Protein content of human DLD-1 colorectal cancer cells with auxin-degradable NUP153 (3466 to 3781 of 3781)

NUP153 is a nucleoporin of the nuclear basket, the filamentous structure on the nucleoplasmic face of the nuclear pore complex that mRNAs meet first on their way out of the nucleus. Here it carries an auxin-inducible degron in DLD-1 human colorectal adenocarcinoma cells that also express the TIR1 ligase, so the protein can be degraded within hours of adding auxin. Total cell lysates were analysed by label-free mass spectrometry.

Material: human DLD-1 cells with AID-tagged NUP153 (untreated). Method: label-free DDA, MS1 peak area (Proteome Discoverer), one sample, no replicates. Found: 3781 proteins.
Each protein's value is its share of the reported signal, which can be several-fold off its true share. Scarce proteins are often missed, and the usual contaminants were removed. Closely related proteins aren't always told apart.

| Gene | Protein | Share (ppm) |
| --- | --- | --- |
| LPCAT4 | Lysophospholipid acyltransferase LPCAT4 | 2.9 |
| STAMBPL1 | AMSH-like protease | 2.9 |
| SDR39U1 | Epimerase family protein SDR39U1 | 2.9 |
| PNPLA6 | Patatin-like phospholipase domain-containing protein 6 | 2.9 |
| AP1S1 | AP-1 complex subunit sigma-1A | 2.9 |
| DVL2 | Segment polarity protein dishevelled homolog DVL-2 | 2.9 |
| SLC39A10 | Zinc transporter ZIP10 | 2.9 |
| TSC22D2 | TSC22 domain family protein 2 | 2.9 |
| ERN2 | Serine/threonine-protein kinase/endoribonuclease IRE2 | 2.9 |
| RBM28 | RNA-binding protein 28 | 2.9 |
| DLGAP4 | Disks large-associated protein 4 | 2.9 |
| FGD3 | FYVE, RhoGEF and PH domain-containing protein 3 | 2.9 |
| IRAK4 | Interleukin-1 receptor-associated kinase 4 | 2.9 |
| CASP6 | Caspase-6 | 2.9 |
| TRIM4 | E3 ubiquitin-protein ligase TRIM4 | 2.8 |
| TNPO2 | Transportin-2 | 2.8 |
| IRF6 | Interferon regulatory factor 6 | 2.8 |
| TRMT61B | tRNA (adenine(58)-N(1))-methyltransferase, mitochondrial | 2.8 |
| CSTF2T | Cleavage stimulation factor subunit 2 tau variant | 2.8 |
| YTHDC2 | 3'-5' RNA helicase YTHDC2 | 2.8 |
| RBM26 | RNA-binding protein 26 | 2.8 |
| GNAQ | Guanine nucleotide-binding protein G(q) subunit alpha | 2.8 |
| RXRB | Retinoic acid receptor RXR-beta | 2.8 |
| YRDC | Threonylcarbamoyl-AMP synthase | 2.8 |
| DDX10 | Probable ATP-dependent RNA helicase DDX10 | 2.8 |
| KIF1B | Kinesin-like protein KIF1B | 2.8 |
| RANBP10 | Ran-binding protein 10 | 2.8 |
| OSBPL9 | Oxysterol-binding protein-related protein 9 | 2.8 |
| ANAPC5 | Anaphase-promoting complex subunit 5 | 2.7 |
| DCBLD1 | Discoidin, CUB and LCCL domain-containing protein 1 | 2.7 |
| INPPL1 | Phosphatidylinositol 3,4,5-trisphosphate 5-phosphatase 2 | 2.7 |
| SPECC1 | Cytospin-B | 2.7 |
| PSMG2 | Proteasome assembly chaperone 2 | 2.7 |
| PKP4 | Plakophilin-4 | 2.7 |
| UFSP2 | Ufm1-specific protease 2 | 2.7 |
| PCNX4 | Pecanex-like protein 4 | 2.7 |
| LCLAT1 | Lysocardiolipin acyltransferase 1 | 2.7 |
| MIOS | GATOR2 complex protein MIOS | 2.7 |
| MPLKIP | M-phase-specific PLK1-interacting protein | 2.7 |
| AFTPH | Aftiphilin | 2.7 |
| VCPIP1 | Deubiquitinating protein VCPIP1 | 2.7 |
| GOLIM4 | Golgi integral membrane protein 4 | 2.7 |
| SIGIRR | Single Ig IL-1-related receptor | 2.7 |
| DCAF13 | DDB1- and CUL4-associated factor 13 | 2.7 |
| GTPBP6 | Putative GTP-binding protein 6 | 2.6 |
| VANGL1 | Vang-like protein 1 | 2.6 |
| UTP25 | U3 small nucleolar RNA-associated protein 25 homolog | 2.6 |
| CRELD1 | Protein disulfide isomerase CRELD1 | 2.6 |
| LTN1 | E3 ubiquitin-protein ligase listerin | 2.6 |
| NUDT12 | NAD-capped RNA hydrolase NUDT12 | 2.6 |
| ATF7 | Cyclic AMP-dependent transcription factor ATF-7 | 2.6 |
| ALG2 | Alpha-1,3/1,6-mannosyltransferase ALG2 | 2.6 |
| ALPP | Alkaline phosphatase, placental type | 2.6 |
| STAM2 | Signal transducing adapter molecule 2 | 2.6 |
| PM20D2 | Xaa-Arg dipeptidase | 2.6 |
| RFX1 | MHC class II regulatory factor RFX1 | 2.6 |
| PRPF18 | Pre-mRNA-splicing factor 18 | 2.6 |
| RAB4A | Ras-related protein Rab-4A | 2.6 |
| FAM114A2 | Protein FAM114A2 | 2.6 |
| EIF1AY | Eukaryotic translation initiation factor 1A, Y-chromosomal | 2.6 |
| EXOSC8 | Exosome complex component RRP43 | 2.6 |
| RAD18 | E3 ubiquitin-protein ligase RAD18 | 2.5 |
| MAPK8 | Mitogen-activated protein kinase 8 | 2.5 |
| COG6 | Conserved oligomeric Golgi complex subunit 6 | 2.5 |
| NBAS | NBAS subunit of NRZ tethering complex | 2.5 |
| MAP3K7 | Mitogen-activated protein kinase kinase kinase 7 | 2.5 |
| RBCK1 | RanBP-type and C3HC4-type zinc finger-containing protein 1 | 2.5 |
| FCF1 | rRNA-processing protein FCF1 homolog | 2.5 |
| DOCK7 | Dedicator of cytokinesis protein 7 | 2.5 |
| TRAFD1 | TRAF-type zinc finger domain-containing protein 1 | 2.5 |
| PCF11 | Pre-mRNA cleavage complex 2 protein Pcf11 | 2.4 |
| ABHD16A | Phosphatidylserine lipase ABHD16A | 2.4 |
| CENPK | Centromere protein K | 2.4 |
| ALG1 | Chitobiosyldiphosphodolichol beta-mannosyltransferase | 2.4 |
| CCDC117 | Coiled-coil domain-containing protein 117 | 2.4 |
| ARMC1 | Armadillo repeat-containing protein 1 | 2.4 |
| RPS26 | Small ribosomal subunit protein eS26 | 2.4 |
| MICAL1 | [F-actin]-monooxygenase MICAL1 | 2.4 |
| ARFGEF1 | Brefeldin A-inhibited guanine nucleotide-exchange protein 1 | 2.4 |
| CTTNBP2NL | CTTNBP2 N-terminal-like protein | 2.4 |
| PPFIBP2 | Liprin-beta-2 | 2.4 |
| LNPEP | Leucyl-cystinyl aminopeptidase | 2.4 |
| MIEN1 | Migration and invasion enhancer 1 | 2.4 |
| FLVCR1 | Choline/ethanolamine transporter FLVCR1 | 2.3 |
| ANKHD1 | Ankyrin repeat and KH domain-containing protein 1 | 2.3 |
| SMN1 | Survival motor neuron protein | 2.3 |
| PHPT1 | 14 kDa phosphohistidine phosphatase | 2.3 |
| MTOR | Serine/threonine-protein kinase mTOR | 2.3 |
| DNAJB12 | DnaJ homolog subfamily B member 12 | 2.3 |
| ATF1 | Cyclic AMP-dependent transcription factor ATF-1 | 2.3 |
| CAP2 | Adenylyl cyclase-associated protein 2 | 2.3 |
| GDF15 | Growth/differentiation factor 15 | 2.3 |
| ARL6IP4 | ADP-ribosylation factor-like protein 6-interacting protein 4 | 2.3 |
| RPL26 | Large ribosomal subunit protein uL24 | 2.3 |
| ECSIT | Evolutionarily conserved signaling intermediate in Toll pathway, mitochondrial | 2.3 |
| PIP4K2A | Phosphatidylinositol 5-phosphate 4-kinase type-2 alpha | 2.3 |
| FTO | Alpha-ketoglutarate-dependent dioxygenase FTO | 2.3 |
| ETFDH | Electron transfer flavoprotein-ubiquinone oxidoreductase, mitochondrial | 2.3 |
| TARBP2 | RISC-loading complex subunit TARBP2 | 2.2 |
| BCL9L | B-cell CLL/lymphoma 9-like protein | 2.2 |
| LDLR | Low-density lipoprotein receptor | 2.2 |
| IL6ST | Interleukin-6 receptor subunit beta | 2.2 |
| TBX3 | T-box transcription factor TBX3 | 2.2 |
| ARHGAP17 | Rho GTPase-activating protein 17 | 2.2 |
| NRDC | Nardilysin | 2.2 |
| RBM42 | RNA-binding protein 42 | 2.2 |
| CHD1 | Chromodomain-helicase-DNA-binding protein 1 | 2.2 |
| ARHGEF12 | Rho guanine nucleotide exchange factor 12 | 2.2 |
| FBXO30 | F-box only protein 30 | 2.2 |
| ARID2 | AT-rich interactive domain-containing protein 2 | 2.2 |
| CYP20A1 | Cytochrome P450 20A1 | 2.2 |
| AFF4 | AF4/FMR2 family member 4 | 2.2 |
| SNRNP27 | U4/U6.U5 small nuclear ribonucleoprotein 27 kDa protein | 2.2 |
| TRMT2A | tRNA (uracil-5-)-methyltransferase homolog A | 2.1 |
| BCL10 | B-cell lymphoma/leukemia 10 | 2.1 |
| SPAST | Spastin | 2.1 |
| NEDD4 | E3 ubiquitin-protein ligase NEDD4 | 2.1 |
| SPC24 | Kinetochore protein Spc24 | 2.1 |
| IAH1 | Isoamyl acetate-hydrolyzing esterase 1 homolog | 2.1 |
| MED14 | Mediator of RNA polymerase II transcription subunit 14 | 2.1 |
| S100A9 | Protein S100-A9 | 2 |
| FAM111A | Serine protease FAM111A | 2 |
| MYO5A | Unconventional myosin-Va | 2 |
| MYL6B | Myosin light chain 6B | 2 |
| DHRS1 | Dehydrogenase/reductase SDR family member 1 | 2 |
| SETD1A | Histone-lysine N-methyltransferase SETD1A | 1.9 |
| ACOT8 | Acyl-coenzyme A thioesterase 8 | 1.9 |
| NSD2 | Histone-lysine N-methyltransferase NSD2 | 1.9 |
| DNAJC1 | DnaJ homolog subfamily C member 1 | 1.9 |
| AHR | Aryl hydrocarbon receptor | 1.9 |
| HSPA2 | Heat shock-related 70 kDa protein 2 | 1.9 |
| ZNF593 | Zinc finger protein 593 | 1.9 |
| RABGEF1 | Rab5 GDP/GTP exchange factor | 1.9 |
| SFXN4 | Sideroflexin-4 | 1.9 |
| NAA30 | N-alpha-acetyltransferase 30 | 1.9 |
| LRRC58 | Leucine-rich repeat-containing protein 58 | 1.9 |
| MTARC2 | Mitochondrial amidoxime reducing component 2 | 1.9 |
| PRKD2 | Serine/threonine-protein kinase D2 | 1.8 |
| IFI30 | Gamma-interferon-inducible lysosomal thiol reductase | 1.8 |
| ZFYVE16 | Zinc finger FYVE domain-containing protein 16 | 1.8 |
| NHERF2 | Na(+)/H(+) exchange regulatory cofactor NHE-RF2 | 1.8 |
| NUMB | Protein numb homolog | 1.8 |
| SMARCD2 | SWI/SNF-related matrix-associated actin-dependent regulator of chromatin subfamily D member 2 | 1.8 |
| RIGI | Antiviral innate immune response receptor RIG-I | 1.8 |
| PRR3 | Proline-rich protein 3 | 1.8 |
| PNISR | Arginine/serine-rich protein PNISR | 1.8 |
| NOL10 | Nucleolar protein 10 | 1.8 |
| COQ8A | Atypical kinase COQ8A, mitochondrial | 1.8 |
| EIF4ENIF1 | Eukaryotic translation initiation factor 4E transporter | 1.8 |
| FCHO2 | F-BAR domain only protein 2 | 1.8 |
| PPP2R2D | Serine/threonine-protein phosphatase 2A 55 kDa regulatory subunit B delta isoform | 1.7 |
| GPHN | Gephyrin | 1.7 |
| IRS1 | Insulin receptor substrate 1 | 1.7 |
| PAF1 | RNA polymerase II-associated factor 1 homolog | 1.7 |
| RREB1 | Ras-responsive element-binding protein 1 | 1.7 |
| DNMT1 | DNA (cytosine-5)-methyltransferase 1 | 1.7 |
| SCAF8 | SR-related and CTD-associated factor 8 | 1.7 |
| MED12 | Mediator of RNA polymerase II transcription subunit 12 | 1.7 |
| SMARCD1 | SWI/SNF-related matrix-associated actin-dependent regulator of chromatin subfamily D member 1 | 1.7 |
| PLA2G15 | Lysosomal phospholipase A and acyltransferase | 1.7 |
| SDE2 | Splicing regulator SDE2 | 1.7 |
| TTI1 | TELO2-interacting protein 1 homolog | 1.7 |
| RBBP5 | Retinoblastoma-binding protein 5 | 1.7 |
| LEO1 | RNA polymerase-associated protein LEO1 | 1.7 |
| POU2F1 | POU domain, class 2, transcription factor 1 | 1.7 |
| LRRFIP2 | Leucine-rich repeat flightless-interacting protein 2 | 1.7 |
| PALM2AKAP2 | PALM2-AKAP2 fusion protein | 1.7 |
| HMGCL | Hydroxymethylglutaryl-CoA lyase, mitochondrial | 1.6 |
| C14orf119 | Uncharacterized protein C14orf119 | 1.6 |
| KANK2 | KN motif and ankyrin repeat domain-containing protein 2 | 1.6 |
| ATP6V0A2 | V-type proton ATPase 116 kDa subunit a 2 | 1.6 |
| KCTD5 | BTB/POZ domain-containing protein KCTD5 | 1.6 |
| HACL1 | 2-hydroxyacyl-CoA lyase 1 | 1.6 |
| LAMC1 | Laminin subunit gamma-1 | 1.6 |
| MED15 | Mediator of RNA polymerase II transcription subunit 15 | 1.6 |
| UBAC2 | Ubiquitin-associated domain-containing protein 2 | 1.6 |
| NIPBL | Nipped-B-like protein | 1.6 |
| L1RE1 | LINE-1 retrotransposable element ORF1 protein | 1.6 |
| SCRN3 | Secernin-3 | 1.6 |
| ATP1A3 | Sodium/potassium-transporting ATPase subunit alpha-3 | 1.6 |
| SPAG5 | Sperm-associated antigen 5 | 1.6 |
| RBM45 | RNA-binding protein 45 | 1.6 |
| GNL2 | Nucleolar GTP-binding protein 2 | 1.6 |
| NME7 | Nucleoside diphosphate kinase homolog 7 | 1.6 |
| RBM34 | RNA-binding protein 34 | 1.6 |
| MANBA | Beta-mannosidase | 1.6 |
| H3-3A | Histone H3.3 | 1.6 |
| MFN2 | Mitofusin-2 | 1.5 |
| IBA57 | Iron-sulfur cluster assembly factor IBA57, mitochondrial | 1.5 |
| SMAD2 | Mothers against decapentaplegic homolog 2 | 1.5 |
| CHAF1A | Chromatin assembly factor 1 subunit A | 1.5 |
| WRNIP1 | ATPase WRNIP1 | 1.5 |
| CAAP1 | Caspase activity and apoptosis inhibitor 1 | 1.5 |
| SERPINB8 | Serpin B8 | 1.5 |
| CCDC186 | Coiled-coil domain-containing protein 186 | 1.5 |
| MARS2 | Methionine--tRNA ligase, mitochondrial | 1.5 |
| PEX19 | Peroxisomal biogenesis factor 19 | 1.5 |
| MTR | Methionine synthase | 1.5 |
| NFRKB | Nuclear factor related to kappa-B-binding protein | 1.5 |
| DCAF11 | DDB1- and CUL4-associated factor 11 | 1.5 |
| ARHGEF5 | Rho guanine nucleotide exchange factor 5 | 1.4 |
| ZZEF1 | Zinc finger ZZ-type and EF-hand domain-containing protein 1 | 1.4 |
| SDHAF2 | Succinate dehydrogenase assembly factor 2, mitochondrial | 1.4 |
| HAUS7 | HAUS augmin-like complex subunit 7 | 1.4 |
| CMTM6 | CKLF-like MARVEL transmembrane domain-containing protein 6 | 1.4 |
| TGFBRAP1 | Transforming growth factor-beta receptor-associated protein 1 | 1.4 |
| DMD | Dystrophin | 1.4 |
| ATP11B | Phospholipid-transporting ATPase IF | 1.4 |
| HLA-B | HLA class I histocompatibility antigen, B alpha chain | 1.4 |
| HDAC3 | Histone deacetylase 3 | 1.4 |
| CDK6 | Cyclin-dependent kinase 6 | 1.4 |
| ZNF330 | Zinc finger protein 330 | 1.4 |
| FYN | Tyrosine-protein kinase Fyn | 1.4 |
| C1orf198 | Uncharacterized protein C1orf198 | 1.3 |
| TELO2 | Telomere length regulation protein TEL2 homolog | 1.3 |
| RAB11FIP5 | Rab11 family-interacting protein 5 | 1.3 |
| NDFIP2 | NEDD4 family-interacting protein 2 | 1.3 |
| PRORP | Mitochondrial ribonuclease P catalytic subunit | 1.3 |
| CADM1 | Cell adhesion molecule 1 | 1.3 |
| NEDD4L | E3 ubiquitin-protein ligase NEDD4-like | 1.3 |
| INTS7 | Integrator complex subunit 7 | 1.3 |
| FYCO1 | FYVE and coiled-coil domain-containing protein 1 | 1.3 |
| CASTOR1 | Cytosolic arginine sensor for mTORC1 subunit 1 | 1.3 |
| PTPN9 | Tyrosine-protein phosphatase non-receptor type 9 | 1.3 |
| USP36 | Ubiquitin carboxyl-terminal hydrolase 36 | 1.3 |
| LRP10 | Low-density lipoprotein receptor-related protein 10 | 1.3 |
| BCKDK | Branched-chain alpha-ketoacid dehydrogenase kinase | 1.3 |
| EFNB1 | Ephrin-B1 | 1.3 |
| FOCAD | Focadhesin | 1.3 |
| ZCRB1 | Zinc finger CCHC-type and RNA-binding motif-containing protein 1 | 1.2 |
| RANBP6 | Ran-binding protein 6 | 1.2 |
| OSBPL3 | Oxysterol-binding protein-related protein 3 | 1.2 |
| GALNT6 | Polypeptide N-acetylgalactosaminyltransferase 6 | 1.2 |
| PALLD | Palladin | 1.2 |
| CTU2 | Cytoplasmic tRNA 2-thiolation protein 2 | 1.2 |
| OPTN | Optineurin | 1.2 |
| SPAG1 | Sperm-associated antigen 1 | 1.2 |
| CNOT7 | CCR4-NOT transcription complex subunit 7 | 1.2 |
| WDR4 | tRNA (guanine-N(7)-)-methyltransferase non-catalytic subunit WDR4 | 1.2 |
| BRD1 | Bromodomain-containing protein 1 | 1.1 |
| EHBP1L1 | EH domain-binding protein 1-like protein 1 | 1.1 |
| TGFB1 | Transforming growth factor beta-1 proprotein | 1.1 |
| ATRX | Transcriptional regulator ATRX | 1.1 |
| INTS9 | Integrator complex subunit 9 | 1.1 |
| PTP4A2 | Protein tyrosine phosphatase type IVA 2 | 1.1 |
| APOBEC3B | DNA dC->dU-editing enzyme APOBEC-3B | 1.1 |
| SLC5A3 | Sodium/myo-inositol cotransporter | 1.1 |
| ZKSCAN1 | Zinc finger protein with KRAB and SCAN domains 1 | 1.1 |
| SCEL | Sciellin | 1.1 |
| PCLAF | PCNA-associated factor | 1 |
| PI4KB | Phosphatidylinositol 4-kinase beta | 1 |
| PBRM1 | Protein polybromo-1 | 1 |
| GTPBP1 | GTP-binding protein 1 | 1 |
| RAF1 | RAF proto-oncogene serine/threonine-protein kinase | 1 |
| MTA1 | Metastasis-associated protein MTA1 | 0.99 |
| TMT1A | Thiol S-methyltransferase TMT1A | 0.99 |
| CACUL1 | CDK2-associated and cullin domain-containing protein 1 | 0.99 |
| KIF20A | Kinesin-like protein KIF20A | 0.98 |
| SLC7A6 | Y+L amino acid transporter 2 | 0.97 |
| ATR | Serine/threonine-protein kinase ATR | 0.97 |
| KIFC1 | Kinesin-like protein KIFC1 | 0.96 |
| WDR70 | WD repeat-containing protein 70 | 0.95 |
| CC2D1A | Coiled-coil and C2 domain-containing protein 1A | 0.94 |
| RAMAC | RNA guanine-N7 methyltransferase activating subunit | 0.94 |
| PPP3CC | Serine/threonine-protein phosphatase 2B catalytic subunit gamma isoform | 0.94 |
| HAUS3 | HAUS augmin-like complex subunit 3 | 0.93 |
| HMGN4 | High mobility group nucleosome-binding domain-containing protein 4 | 0.92 |
| SERINC5 | Serine incorporator 5 | 0.9 |
| TRIM24 | Transcription intermediary factor 1-alpha | 0.89 |
| DNAJB6 | DnaJ homolog subfamily B member 6 | 0.89 |
| SMG1 | Serine/threonine-protein kinase SMG1 | 0.87 |
| EZH2 | Histone-lysine N-methyltransferase EZH2 | 0.86 |
| CDC42EP4 | Cdc42 effector protein 4 | 0.85 |
| METTL2B | tRNA N(3)-cytidine methyltransferase METTL2B | 0.85 |
| SMAD3 | Mothers against decapentaplegic homolog 3 | 0.83 |
| EPHB2 | Ephrin type-B receptor 2 | 0.81 |
| SDSL | Serine dehydratase-like | 0.81 |
| MED25 | Mediator of RNA polymerase II transcription subunit 25 | 0.8 |
| OSBPL10 | Oxysterol-binding protein-related protein 10 | 0.8 |
| INPP4B | Inositol polyphosphate 4-phosphatase type II | 0.78 |
| DAXX | Death domain-associated protein 6 | 0.75 |
| CDKAL1 | Threonylcarbamoyladenosine tRNA methylthiotransferase | 0.73 |
| UBE2Q1 | Ubiquitin-conjugating enzyme E2 Q1 | 0.73 |
| PIK3C3 | Phosphatidylinositol 3-kinase catalytic subunit type 3 | 0.73 |
| POLR2J | DNA-directed RNA polymerase II subunit RPB11-a | 0.72 |
| AGPAT2 | 1-acyl-sn-glycerol-3-phosphate acyltransferase beta | 0.72 |
| DNAAF2 | Protein kintoun | 0.7 |
| ERBIN | Erbin | 0.69 |
| NOTCH2 | Neurogenic locus notch homolog protein 2 | 0.66 |
| SOWAHC | Ankyrin repeat domain-containing protein SOWAHC | 0.62 |
| RIOK2 | Serine/threonine-protein kinase RIO2 | 0.61 |
| B4GAT1 | Beta-1,4-glucuronyltransferase 1 | 0.6 |
| RGPD5 | RANBP2-like and GRIP domain-containing protein 5/6 | 0.6 |
| MBLAC2 | Acyl-coenzyme A thioesterase MBLAC2 | 0.57 |
| CROCC | Rootletin | 0.54 |
| THBS1 | Thrombospondin-1 | 0.53 |
| PRRC2B | Protein PRRC2B | 0.53 |
| MASTL | Serine/threonine-protein kinase greatwall | 0.53 |
| SLC39A14 | Metal cation symporter ZIP14 | 0.53 |
| TACC3 | Transforming acidic coiled-coil-containing protein 3 | 0.52 |
| CASP2 | Caspase-2 | 0.52 |
| SEPTIN6 | Septin-6 | 0.51 |
| TFDP1 | Transcription factor Dp-1 | 0.49 |
| SUMO4 | Small ubiquitin-related modifier 4 | 0.49 |
| SHC1 | SHC-transforming protein 1 | 0.47 |
| CREBBP | CREB-binding protein | 0.47 |
| BUB1B | Mitotic checkpoint serine/threonine-protein kinase BUB1 beta | 0.47 |
| KNL1 | Outer kinetochore KNL1 complex subunit KNL1 | 0.45 |
| NFAT5 | Nuclear factor of activated T-cells 5 | 0.42 |
| HSP90AA4P | Putative heat shock protein HSP 90-alpha A4 | 0.34 |
| SPATS2L | SPATS2-like protein | 0.34 |
| CDK12 | Cyclin-dependent kinase 12 | 0.32 |
| USP11 | Ubiquitin carboxyl-terminal hydrolase 11 | 0.29 |
| CUX1 | Homeobox protein cut-like 1 | 0.27 |
| MAZ | Myc-associated zinc finger protein | 0.26 |
| CYFIP2 | Cytoplasmic FMR1-interacting protein 2 | 0.18 |